# TIGD1 (Tigger transposable element-derived protein 1) in Homo sapiens

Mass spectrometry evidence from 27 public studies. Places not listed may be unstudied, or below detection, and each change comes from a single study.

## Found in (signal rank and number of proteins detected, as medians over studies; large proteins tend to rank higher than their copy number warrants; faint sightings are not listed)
MDA-MB-415 cells — rank 1600 of 4000 (1 study)
BT-20 cells — rank 1700 of 4000 (1 study)
gastric cancer cell lines — rank 2800 of 7500 (1 study)
HCC1937 cells — rank 2200 of 4100 (1 study)
valve interstitial cells — rank 3700 of 7600 (1 study)
D283 Med cells — rank 4700 of 9600 (1 study)
TT cells — rank 4400 of 8100 (1 study)
MCF7 cells — rank 3900 of 6300 (2 studies, 2100 to 5700)
iPSC-derived neuronal cells — rank 4600 of 7600 (1 study)
NCI-H1568 cells — rank 4800 of 7200 (1 study)
Merkel cell carcinoma xenograft tumor (Homo sapiens with Mus musculus) — rank 6100 of 11000 (1 study)
KYSE-270 cells — rank 5400 of 8300 (1 study)
COR-L24 cells — rank 5500 of 8500 (1 study)
iPSC-derived dopaminergic neurons — rank 5900 of 8800 (1 study)

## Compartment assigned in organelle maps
high-density nucleosol, including ribosome — HCC827 cells
nucleus — HEK293 cells

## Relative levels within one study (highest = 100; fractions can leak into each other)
HCC38 cells 100, MDA-MB-157 cells 86, MCF7 cells 85, T47D cells 69, down to SUM149PT cells 45
HCC2157 cells 100, HCC1599 cells 69, MDA-MB-453 cells 66, HCC1937 cells 60, down to MDA-MB-231 cells 47
COG-LL-317 cells 100, COG-LL-319h cells 87, Kasumi-9 cells 87, PEER cells 79, down to TALL-104 cells 18
fractions of neural stem cells: nucleus 100, whole 34, cytosol 29

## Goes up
human HEK293T cells | DMAC1 knockout vs wild type | 3.2× (n=3)
human HEK293T cells | NDUFA8 knockout vs wild type | 1.8× (n=3)
human HEK293T cells | NDUFAF4 knockout vs wild type | 2× (n=3)
human HEK293T cells | NDUFB3 knockout vs wild type | 2.1× (n=3)
H9 human embryonic stem cells differentiating into induced neurons by NGN2 induction | day 4 vs day 0 of neuronal differentiation | 1.9× (n=2)
H9 human embryonic stem cells differentiating into induced neurons by NGN2 induction | day 6 vs day 0 of neuronal differentiation | 2.3× (n=2)
H9 human embryonic stem cells differentiating into induced neurons by NGN2 induction | day 8 vs day 0 of neuronal differentiation | 3.5× (n=2)
H9 human embryonic stem cells differentiating into induced neurons by NGN2 induction | day 10 vs day 0 of neuronal differentiation | 3.9× (n=2)
H9 human embryonic stem cells differentiating into induced neurons by NGN2 induction | day 12 vs day 0 of neuronal differentiation | 4× (n=2)
human PSN1 pancreatic cancer cells | JNJ-64619178 plus indisulam (96 h) vs DMSO | 2.2× (n=8)

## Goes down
human HEK293T cells | ATP5PD knockout vs wild type | quantified only in wild type (n=3)
human HEK293T cells | miR-34a vs negative control siRNA | 1.4× (n=5)
human HEK293T cells | abasic-modified miR-34a vs negative control siRNA | 1.4× (n=5)
human NGN3-inducible iPSC-derived neurons (NGN3m line) differentiated in culture | day 5 vs day 0 of doxycycline-induced NGN3 differentiation | quantified only in Day 0 (n=3)
human LNCaP cells | compound T (48 h) vs DMSO | 2.3× (n=3)
human OPM2 multiple myeloma cells | 3 nM carfilzomib (16 h) vs DMSO | 1.5× (n=3)
human SW620 colorectal adenocarcinoma cells vs human SW480 colorectal adenocarcinoma cells | SW620 vs SW480 cells | 1.3× (n=3)

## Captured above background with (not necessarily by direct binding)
endogenous immunoprecipitations from human HEK293T cells | SETD1A IP vs IgG control IP | quantified only in SETD1A IP (n=3)
DNA-bait pull-downs from extracts of human acute leukemia cells | wild-type promoter bait vs mutated promoter bait | quantified only in promoter wild-type (n=4)

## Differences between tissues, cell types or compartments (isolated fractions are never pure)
human neural stem cells | nucleus vs whole cell input | 2.8× higher (n=4)
human neural stem cells | nucleus vs cytosol | 3.4× higher (n=4)

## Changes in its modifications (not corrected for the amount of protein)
K582 acetylation (Q96MW7): human HAP1 cells | MS-275 (3 µM, 24 h) vs untreated | 1.4× higher (n=3)
K582 acetylation (Q96MW7): human HAP1 cells | HDAC2 knockout with catalytically inactive HDAC2 vs wild type | 2.2× higher (n=3)
K582 acetylation (Q96MW7): human HAP1 cells | HDAC3 knockout with catalytically inactive HDAC3 vs wild type | 1.4× higher (n=3)